## At4g12770 (Auxilin-related protein 2), Arabidopsis thaliana [Q0WQ57]

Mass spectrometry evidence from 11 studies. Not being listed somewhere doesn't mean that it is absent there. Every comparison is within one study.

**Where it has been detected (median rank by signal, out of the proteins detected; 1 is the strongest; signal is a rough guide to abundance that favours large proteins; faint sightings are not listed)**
• seedling: no. 2000 of 5000 (3 studies, 920 to 2400)
• root: no. 2400 of 6200 (2 studies, 930 to 3800)
• cell suspension culture: no. 2300 of 4800 (1 study)
• leaf epidermis (Arabidopsis thaliana with Fusarium graminearum): no. 2400 of 3600 (1 study)

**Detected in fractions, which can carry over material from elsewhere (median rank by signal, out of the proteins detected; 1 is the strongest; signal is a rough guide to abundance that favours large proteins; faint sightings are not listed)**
• cultured cells, clathrin-coated vesicles: no. 67 of 3400 (1 study)

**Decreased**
• 24 h white light vs 0 h (etiolated) — whole seedlings of Arabidopsis thaliana Col-0 grown 3 days in the dark — 2.5x (n=3)
• 48 h white light vs 0 h (etiolated) — whole seedlings of Arabidopsis thaliana Col-0 grown 3 days in the dark — 3.8x (n=3)
• 72 h white light vs 0 h (etiolated) — whole seedlings of Arabidopsis thaliana Col-0 grown 3 days in the dark — 6.3x (n=3)
• 96 h white light vs 0 h (etiolated) — whole seedlings of Arabidopsis thaliana Col-0 grown 3 days in the dark — 5.9x (n=3)

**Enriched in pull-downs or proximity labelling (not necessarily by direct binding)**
• TurboID-YFP-LTI6b pull-down vs untagged rhm1-1 background — streptavidin pull-downs from biotin-treated rhm1-1 mutant seedlings expressing TurboID-YFP-LTI6b vs streptavidin pull-downs from biotin-treated rhm1-1 mutant seedlings without TurboID construct — quantified only in LTI6b in rhm1-1 (n=3)
• ERC1-TurboID pull-down vs TurboID alone — streptavidin pull-downs of biotinylated proteins from Arabidopsis thaliana seedlings expressing TurboID — 5.8x (n=3)

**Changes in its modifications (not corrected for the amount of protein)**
• S149 phosphorylation (Q0WQ57): phosphate vs phosphate-starved — Arabidopsis thaliana suspension cell cultures — 3.6x higher (n=4)
• S151 phosphorylation (Q0WQ57): phosphate vs phosphate-starved — Arabidopsis thaliana suspension cell cultures — 6.5x higher (n=4)
• S152 phosphorylation (Q0WQ57): phosphate vs phosphate-starved — Arabidopsis thaliana suspension cell cultures — 3.8x higher (n=4)
• S153 phosphorylation (Q0WQ57): phosphate vs phosphate-starved — Arabidopsis thaliana suspension cell cultures — 2.3x higher (n=4)
• S409 phosphorylation (Q0WQ57): phosphate vs phosphate-starved — Arabidopsis thaliana suspension cell cultures — 5.5x higher (n=4)
• S409 phosphorylation (Q0WQ57): phosphite vs phosphate-starved — Arabidopsis thaliana suspension cell cultures — 4.4x higher (n=3)
• S412 phosphorylation (Q0WQ57): phosphate vs phosphate-starved — Arabidopsis thaliana suspension cell cultures — 6.4x higher (n=4)
• S412 phosphorylation (Q0WQ57): phosphite vs phosphate-starved — Arabidopsis thaliana suspension cell cultures — 4.4x higher (n=3)
• S416 phosphorylation (Q0WQ57): phosphate vs phosphate-starved — Arabidopsis thaliana suspension cell cultures — 6x higher (n=4)
• S416 phosphorylation (Q0WQ57): phosphite vs phosphate-starved — Arabidopsis thaliana suspension cell cultures — 4.4x higher (n=3)
• S425 phosphorylation (Q0WQ57): phosphate vs phosphate-starved — Arabidopsis thaliana suspension cell cultures — quantified only in phosphate (n=4)
• S425 phosphorylation (Q0WQ57): phosphate vs phosphite — Arabidopsis thaliana suspension cell cultures — 10x higher (n=3)
• T414 phosphorylation (Q0WQ57): phosphate vs phosphate-starved — Arabidopsis thaliana suspension cell cultures — 6.7x higher (n=4)
• T414 phosphorylation (Q0WQ57): phosphite vs phosphate-starved — Arabidopsis thaliana suspension cell cultures — 4.4x higher (n=3)